# Rattus norvegicus Gtf2e1 – General transcription factor IIE subunit 1 [G3V992]

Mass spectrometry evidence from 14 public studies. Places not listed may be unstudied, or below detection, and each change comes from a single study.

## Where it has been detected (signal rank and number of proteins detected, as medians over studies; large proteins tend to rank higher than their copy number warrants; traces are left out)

- cultured neuronal cells  rank 1600 of 6300 (1 study)
- heart primordium  rank 2200 of 7200 (1 study)
- R28 cells  rank 1900 of 4200 (1 study)
- PC12 cells  rank 2000 of 3900 (1 study)
- INS-1 cells  rank 2300 of 5000 (1 study)
- primitive heart tube  rank 2800 of 7100 (1 study)
- testis  rank 2700 of 5600 (1 study)
- cardiomyocytes  rank 2300 of 4000 (1 study)
- spermatocytes  rank 2800 of 4300 (1 study)
- Sertoli cells  rank 2800 of 4400 (1 study)
- neurointermediate lobe of pituitary  rank 4200 of 7400 (2 studies, 3500 to 4800)
- frontal cortex  rank 4100 of 6700 (1 study)
- bone marrow mesenchymal stromal cells  rank 4900 of 7300 (1 study)
- INS-1E cells  rank 5800 of 10000 (1 study)

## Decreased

- angiotumoroid (tumor cells plus microvascular fragments) vs tumor cell spheroid [angiotumoroids of primary rat breast tumor cells co-cultured with adipose-derived microvascular fragments in low-attachment culture vs spheroids of primary rat breast tumor cells grown in low-attachment culture]: 1.9-fold (n=4)

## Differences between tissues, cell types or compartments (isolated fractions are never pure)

- testis vs kidney [Rattus norvegicus]: 5.3-fold higher (n=4)